== Demethoxycurcumin ==

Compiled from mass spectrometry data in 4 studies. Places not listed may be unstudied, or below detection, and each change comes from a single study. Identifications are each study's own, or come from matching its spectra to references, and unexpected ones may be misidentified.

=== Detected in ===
• pickles (Cucumis sativus)	1 study
• feces (Homo sapiens)	1 study
• feces (microbial community with Homo sapiens)	1 study
• ramen seasoning (food metagenome)	1 study